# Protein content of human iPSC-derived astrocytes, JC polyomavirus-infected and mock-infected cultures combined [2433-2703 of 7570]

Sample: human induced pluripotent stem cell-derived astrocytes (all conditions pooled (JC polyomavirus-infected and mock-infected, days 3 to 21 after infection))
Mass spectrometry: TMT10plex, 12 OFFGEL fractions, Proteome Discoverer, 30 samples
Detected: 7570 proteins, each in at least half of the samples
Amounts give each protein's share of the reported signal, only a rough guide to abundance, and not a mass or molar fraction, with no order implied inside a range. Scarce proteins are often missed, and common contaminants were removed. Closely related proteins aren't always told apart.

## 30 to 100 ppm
Gene,Accession,Protein name
AARS2,Q5JTZ9,"Alanine--tRNA ligase, mitochondrial"
AASDHPPT,Q9NRN7,L-aminoadipate-semialdehyde dehydrogenase-phosphopantetheinyl transferase
ABHD10,Q9NUJ1,"Palmitoyl-protein thioesterase ABHD10, mitochondrial"
ACAA1,H7C131,"3-ketoacyl-CoA thiolase, peroxisomal"
ACAD11,Q709F0,Acyl-CoA dehydrogenase family member 11
ACADSB,P45954,"Short/branched chain specific acyl-CoA dehydrogenase, mitochondrial"
ACOX3,O15254,Peroxisomal acyl-coenzyme A oxidase 3
ACSL1,E7EPM6,Long-chain-fatty-acid--CoA ligase 1
ADGRV1,Q8WXG9,Adhesion G-protein coupled receptor V1
ADPRS,Q9NX46,ADP-ribosylhydrolase ARH3
AKAP8,O43823,A-kinase anchor protein 8
AKAP8L,Q9ULX6,A-kinase anchor protein 8-like
AKT2,P31751,RAC-beta serine/threonine-protein kinase
ALG1,Q9BT22,Chitobiosyldiphosphodolichol beta-mannosyltransferase
ANLN,Q9NQW6,Anillin
ANTXR1,Q9H6X2,Anthrax toxin receptor 1
ARHGEF10,O15013,Rho guanine nucleotide exchange factor 10
ARID1A,O14497,AT-rich interactive domain-containing protein 1A
ATL2,Q8NHH9,Atlastin-2
ATP5F1E,P56381,"ATP synthase F(1) complex subunit epsilon, mitochondrial"
B3GAT3,O94766,Galactosylgalactosylxylosylprotein 3-beta-glucuronosyltransferase 3
B3GLCT,Q6Y288,"Beta-1,3-glucosyltransferase"
BCAS2,O75934,Pre-mRNA-splicing factor SPF27
BRIX1,Q8TDN6,Ribosome biogenesis protein BRX1 homolog
CADM4,Q8NFZ8,Cell adhesion molecule 4
CAMSAP2,Q08AD1,Calmodulin-regulated spectrin-associated protein 2
CASP1,P29466,Caspase-1
CASP6,P55212,Caspase-6
CASP7,P55210,Caspase-7
CBL,P22681,E3 ubiquitin-protein ligase CBL
CC2D1A,Q6P1N0,Coiled-coil and C2 domain-containing protein 1A
CCDC22,O60826,Coiled-coil domain-containing protein 22
CCDC93,F8W9X7,Coiled-coil domain-containing protein 93
CDKN2AIP,Q9NXV6,CDKN2A-interacting protein
CEBPZ,Q03701,CCAAT/enhancer-binding protein zeta
CELSR2,Q9HCU4,Cadherin EGF LAG seven-pass G-type receptor 2
CEMIP2,Q9UHN6,Cell surface hyaluronidase CEMIP2
CENPF,P49454,Centromere protein F
CIP2A,Q8TCG1,Protein CIP2A
CKS2,P33552,Cyclin-dependent kinases regulatory subunit 2
CLPB,Q9H078,Mitochondrial disaggregase
CLPX,O76031,"ATP-dependent clpX-like chaperone, mitochondrial"
CNOT3,O75175,CCR4-NOT transcription complex subunit 3
COG5,Q9UP83,Conserved oligomeric Golgi complex subunit 5
COL4A1,P02462,Collagen alpha-1(IV) chain
COL4A2,P08572,Collagen alpha-2(IV) chain
COL6A2,P12110,Collagen alpha-2(VI) chain
COL8A1,P27658,Collagen alpha-1(VIII) chain
COX7B,P24311,"Cytochrome c oxidase subunit 7B, mitochondrial"
CPOX,P36551,"Oxygen-dependent coproporphyrinogen-III oxidase, mitochondrial"
CPSF1,Q10570,Cleavage and polyadenylation specificity factor subunit 1
CRACD,F5H1N7,Capping protein-inhibiting regulator of actin dynamics
CREB1,P16220,Cyclic AMP-responsive element-binding protein 1
CSNK1D,P48730,Casein kinase I isoform delta
CSTF1,Q05048,Cleavage stimulation factor subunit 1
CTNNA2,P26232,Catenin alpha-2
CWC15,Q9P013,Spliceosome-associated protein CWC15 homolog
DDR1,Q08345,Epithelial discoidin domain-containing receptor 1
DDX41,Q9UJV9,Probable ATP-dependent RNA helicase DDX41
DFFA,O00273,DNA fragmentation factor subunit alpha
DHX38,Q92620,Pre-mRNA-splicing factor ATP-dependent RNA helicase PRP16
DICER1,Q9UPY3,Endoribonuclease Dicer
DNAAF5,Q86Y56,Dynein axonemal assembly factor 5
DNAJC1,Q96KC8,DnaJ homolog subfamily C member 1
DNAJC11,Q9NVH1,DnaJ homolog subfamily C member 11
DNM1,Q05193,Dynamin-1
DPP7,Q9UHL4,Dipeptidyl peptidase 2
DUSP3,P51452,Dual specificity protein phosphatase 3
EIF2B5,Q13144,Translation initiation factor eIF2B subunit epsilon
EIF6,P56537,Eukaryotic translation initiation factor 6
ELAC2,Q9BQ52,Zinc phosphodiesterase ELAC protein 2
ELMOD2,Q8IZ81,ELMO domain-containing protein 2
EPPK1,P58107,Epiplakin
ERAP1,Q9NZ08,Endoplasmic reticulum aminopeptidase 1
EXOSC7,Q15024,Exosome complex component RRP42
FAH,P16930,Fumarylacetoacetase
FAM162A,F8W7Q4,Protein FAM162A
FRMD4A,Q9P2Q2,FERM domain-containing protein 4A
FXR2,P51116,RNA-binding protein FXR2
GAA,P10253,Lysosomal alpha-glucosidase
GALNT17,Q6IS24,Polypeptide N-acetylgalactosaminyltransferase 17
GCDH,Q92947,"Glutaryl-CoA dehydrogenase, mitochondrial"
GCLM,P48507,Glutamate--cysteine ligase regulatory subunit
GDAP1,A0A6Q8PEX8,Ganglioside-induced differentiation-associated protein 1
GFM1,Q96RP9,"Elongation factor G, mitochondrial"
GLYR1,Q49A26,Cytokine-like nuclear factor N-PAC
GMPPA,Q96IJ6,Mannose-1-phosphate guanylyltransferase regulatory subunit alpha
GMPR2,F8WAN9,GMP reductase
GNG12,Q9UBI6,Guanine nucleotide-binding protein G(I)/G(S)/G(O) subunit gamma-12
GNL2,Q13823,Nucleolar GTP-binding protein 2
GRWD1,Q9BQ67,Glutamate-rich WD repeat-containing protein 1
GSDME,O60443,Gasdermin-E
GSTM3,P21266,Glutathione S-transferase Mu 3
GSTZ1,G3V5T0,Maleylacetoacetate isomerase
GTF2F1,P35269,General transcription factor IIF subunit 1
GTF3C4,Q9UKN8,General transcription factor 3C polypeptide 4
GYG1,P46976,Glycogenin-1
HAT1,O14929,Histone acetyltransferase type B catalytic subunit
HDAC1,Q13547,Histone deacetylase 1
HEBP2,Q9Y5Z4,Heme-binding protein 2
HINT2,Q9BX68,Adenosine 5'-monophosphoramidase HINT2
HLA-B,P01889,"HLA class I histocompatibility antigen, B alpha chain"
HLCS,P50747,Biotin--protein ligase
HMGN2,P05204,Non-histone chromosomal protein HMG-17
HNRNPLL,Q8WVV9,Heterogeneous nuclear ribonucleoprotein L-like
HSDL1,Q3SXM5,Inactive hydroxysteroid dehydrogenase-like protein 1
IGBP1,P78318,Immunoglobulin-binding protein 1
ILVBL,A1L0T0,2-hydroxyacyl-CoA lyase 2
IPO11,Q9UI26,Importin-11
IRF2BP1,Q8IU81,Interferon regulatory factor 2-binding protein 1
IRS2,Q9Y4H2,Insulin receptor substrate 2
JPT1,Q9UK76,Jupiter microtubule associated homolog 1
KIF15,Q9NS87,Kinesin-like protein KIF15
KIF4A,O95239,Chromosome-associated kinesin KIF4A
KIFC1,Q9BW19,Kinesin-like protein KIFC1
KLC2,Q9H0B6,Kinesin light chain 2
LARP7,Q4G0J3,La-related protein 7
LARS2,Q15031,"Leucine--tRNA ligase, mitochondrial"
LAS1L,Q9Y4W2,Ribosomal biogenesis protein LAS1L
LRP2,P98164,Low-density lipoprotein receptor-related protein 2
LSG1,Q9H089,Large subunit GTPase 1 homolog
LSM14A,Q8ND56,Protein LSM14 homolog A
LSM4,V9GZ56,U6 snRNA-associated Sm-like protein LSm4
LZTFL1,Q9NQ48,Leucine zipper transcription factor-like protein 1
MAGOH,P61326,Protein mago nashi homolog
MANBA,O00462,Beta-mannosidase
MAP3K4,F5H538,Mitogen-activated protein kinase kinase kinase 4
MAP4K5,Q9Y4K4,Mitogen-activated protein kinase kinase kinase kinase 5
MBNL1,A0A0A0MQX8,Muscleblind-like protein 1
METAP1,P53582,Methionine aminopeptidase 1
MRPL3,P09001,Large ribosomal subunit protein uL3m
MRPS18A,Q5QPA5,"39S ribosomal protein S18a, mitochondrial"
MX1,P20591,Interferon-induced GTP-binding protein Mx1
MYG1,Q9HB07,MYG1 exonuclease
NAA25,Q14CX7,"N-alpha-acetyltransferase 25, NatB auxiliary subunit"
NCALD,P61601,Neurocalcin-delta
NCAPH,E9PHA2,Condensin complex subunit 2
NCEH1,A0A0A0MTJ9,Neutral cholesterol ester hydrolase 1
NDC80,O14777,Kinetochore protein NDC80 homolog
NDUFAB1,O14561,"Acyl carrier protein, mitochondrial"
NDUFB11,Q9NX14,"NADH dehydrogenase [ubiquinone] 1 beta subcomplex subunit 11, mitochondrial"
NDUFC2,O95298,NADH dehydrogenase [ubiquinone] 1 subunit C2
NIPSNAP3A,Q9UFN0,Protein NipSnap homolog 3A
NRM,Q8IXM6,Nurim
NRP2,O60462,Neuropilin-2
NTPCR,Q9BSD7,Cancer-related nucleoside-triphosphatase
NUDT9,Q9BW91,"ADP-ribose pyrophosphatase, mitochondrial"
NUP62,P37198,Nuclear pore glycoprotein p62
NUP85,Q9BW27,Nuclear pore complex protein Nup85
OTUD6B,A0A087X0W9,Ubiquitinyl hydrolase 1
P3H2,Q8IVL5,Prolyl 3-hydroxylase 2
PACS1,Q6VY07,Phosphofurin acidic cluster sorting protein 1
PALS1,Q8N3R9,Protein PALS1
PAPOLA,P51003,Poly(A) polymerase alpha
PCM1,A0A5H1ZRS1,Pericentriolar material 1 protein
PDXDC1,Q6P996,Pyridoxal-dependent decarboxylase domain-containing protein 1
PEX14,O75381,Peroxisomal membrane protein PEX14
PEX19,Q5QNY5,Peroxin-19
PGLS,O95336,6-phosphogluconolactonase
PIGS,Q96S52,GPI-anchor transamidase component PIGS
PIK3C2A,O00443,Phosphatidylinositol 4-phosphate 3-kinase C2 domain-containing subunit alpha
PIN4,Q9Y237,Peptidyl-prolyl cis-trans isomerase NIMA-interacting 4
PIP4K2B,P78356,Phosphatidylinositol 5-phosphate 4-kinase type-2 beta
PKN2,Q16513,Serine/threonine-protein kinase N2
PLA2G15,Q8NCC3,Lysosomal phospholipase A and acyltransferase
PLAU,P00749,Urokinase-type plasminogen activator
PLXNA3,P51805,Plexin-A3
PLXND1,Q9Y4D7,Plexin-D1
PNP,P00491,Purine nucleoside phosphorylase
POLD1,M0R2B7,DNA polymerase
POLDIP2,Q9Y2S7,Polymerase delta-interacting protein 2
PPFIA2,G3V200,Liprin-alpha-2
PPP1R10,Q96QC0,Serine/threonine-protein phosphatase 1 regulatory subunit 10
PPP6R2,O75170,Serine/threonine-protein phosphatase 6 regulatory subunit 2
PQBP1,O60828,Polyglutamine-binding protein 1
PRPF38B,Q5VTL8,Pre-mRNA-splicing factor 38B
PSMB4,P28070,Proteasome subunit beta type-4
PSMB9,P28065,Proteasome subunit beta type-9
PTPRA,P18433,Receptor-type tyrosine-protein phosphatase alpha
PTRHD1,Q6GMV3,Putative peptidyl-tRNA hydrolase PTRHD1
RAB13,P51153,Ras-related protein Rab-13
RAB31,Q13636,Ras-related protein Rab-31
RAB35,F5H157,Ras-related protein Rab-35
RAB5C,P51148,Ras-related protein Rab-5C
RAB8A,P61006,Ras-related protein Rab-8A
RABGGTB,P53611,Geranylgeranyl transferase type-2 subunit beta
RBM15,A0A499FJY3,RNA-binding protein 15
RBM22,Q9NW64,Pre-mRNA-splicing factor RBM22
RBM28,Q9NW13,RNA-binding protein 28
REXO2,H0YGR4,"Oligoribonuclease, mitochondrial"
RFC3,P40938,Replication factor C subunit 3
RFC5,P40937,Replication factor C subunit 5
RIPK1,Q13546,Receptor-interacting serine/threonine-protein kinase 1
RNF114,Q9Y508,E3 ubiquitin-protein ligase RNF114
RNPS1,H3BMM9,RNA-binding protein with serine-rich domain 1
RPRD1A,Q96P16,Regulation of nuclear pre-mRNA domain-containing protein 1A
RRAGC,Q9HB90,Ras-related GTP-binding protein C
RRP1,P56182,Ribosomal RNA processing protein 1 homolog A
RUFY2,Q8WXA3,RUN and FYVE domain-containing protein 2
SEC24A,O95486,Protein transport protein Sec24A
SELENOF,A0A0J9YX89,Selenoprotein F
SEPHS1,P49903,"Selenide, water dikinase 1"
SF1,Q15637,Splicing factor 1
SF3B5,Q9BWJ5,Splicing factor 3B subunit 5
SGTB,Q96EQ0,Small glutamine-rich tetratricopeptide repeat-containing protein beta
SLC1A4,P43007,Neutral amino acid transporter A
SLC25A22,Q9H936,Mitochondrial glutamate carrier 1
SLC38A10,Q9HBR0,Solute carrier family 38 member 10
SMAD4,K7EIU8,Mothers against decapentaplegic homolog
SMARCA2,P51531,SWI/SNF-related matrix-associated actin-dependent regulator of chromatin subfamily A member 2
SMG1,Q96Q15,Serine/threonine-protein kinase SMG1
SMPD4,Q9NXE4,Sphingomyelin phosphodiesterase 4
SNAP29,O95721,Synaptosomal-associated protein 29
SNRPC,P09234,U1 small nuclear ribonucleoprotein C
SPOCK2,Q92563,Testican-2
SPTLC1,O15269,Serine palmitoyltransferase 1
SRA1,Q9HD15,Steroid receptor RNA activator 1
STON1-GTF2A1L,Q53S48,STON1-GTF2A1L readthrough
STX5,Q13190,Syntaxin-5
SYNJ2,O15056,Synaptojanin-2
TACO1,Q9BSH4,Translational activator of cytochrome c oxidase 1
TBC1D23,Q9NUY8,TBC1 domain family member 23
TBC1D5,Q92609,TBC1 domain family member 5
TBK1,A0A494C045,Serine/threonine-protein kinase TBK1
TBL3,Q12788,Transducin beta-like protein 3
TELO2,Q9Y4R8,Telomere length regulation protein TEL2 homolog
THUMPD2,Q9BTF0,U6 snRNA (guanine-N(2))-methyltransferase THUMPD2
THUMPD3,Q9BV44,tRNA (guanine(6)-N(2))-methyltransferase THUMP3
TIGAR,Q9NQ88,"Fructose-2,6-bisphosphatase TIGAR"
TKFC,Q3LXA3,Triokinase/FMN cyclase
TMEM109,Q9BVC6,Voltage-gated monoatomic cation channel TMEM109
TMEM201,Q5SNT2,Transmembrane protein 201
TMEM214,Q6NUQ4,Transmembrane protein 214
TMEM33,P57088,Transmembrane protein 33
TNPO2,O14787,Transportin-2
TOM1,O60784,Target of Myb1 membrane trafficking protein
TOR1AIP2,Q8NFQ8,Torsin-1A-interacting protein 2
TRIOBP,Q9H2D6,TRIO and F-actin-binding protein
TRMT10C,Q7L0Y3,tRNA methyltransferase 10 homolog C
TRRAP,H0Y4W2,Transformation/transcription domain-associated protein
TSC22D1,Q15714,TSC22 domain family protein 1
TSFM,P43897,"Elongation factor Ts, mitochondrial"
TTC28,Q96AY4,Tetratricopeptide repeat protein 28
TUBG1,P23258,Tubulin gamma-1 chain
TUBGCP2,Q9BSJ2,Gamma-tubulin complex component 2
TXNDC9,O14530,Thioredoxin domain-containing protein 9
UBE2Q1,Q7Z7E8,Ubiquitin-conjugating enzyme E2 Q1
UBQLN1,Q9UMX0,Ubiquilin-1
UBQLN4,Q9NRR5,Ubiquilin-4
UBXN1,Q04323,UBX domain-containing protein 1
UFC1,Q9Y3C8,Ubiquitin-fold modifier-conjugating enzyme 1
UNK,Q9C0B0,RING finger protein unkempt homolog
UQCRH,P07919,"Cytochrome b-c1 complex subunit 6, mitochondrial"
UQCRQ,O14949,Cytochrome b-c1 complex subunit 8
UTP20,O75691,Small subunit processome component 20 homolog
VPS8,Q8N3P4,Vacuolar protein sorting-associated protein 8 homolog
VRK1,Q99986,Serine/threonine-protein kinase VRK1
WASH2P,Q6VEQ5,WAS protein family homolog 2
WDR12,Q9GZL7,Ribosome biogenesis protein WDR12
WDR36,Q8NI36,WD repeat-containing protein 36
XAB2,Q9HCS7,Pre-mRNA-splicing factor SYF1
XXYLT1,Q8NBI6,Xyloside xylosyltransferase 1
YIPF5,Q969M3,Protein YIPF5
YTHDC1,Q96MU7,YTH domain-containing protein 1
ZC2HC1A,Q96GY0,Zinc finger C2HC domain-containing protein 1A
ZC3H7B,Q9UGR2,Zinc finger CCCH domain-containing protein 7B
ZMYND8,Q9ULU4,MYND-type zinc finger-containing chromatin reader ZMYND8
ZNF423,F5H7S1,Zinc finger protein 423
ZNF512,Q96ME7,Zinc finger protein 512
ZPR1,H7C0E5,Zinc finger protein ZPR1
ZRANB2,O95218,Zinc finger Ran-binding domain-containing protein 2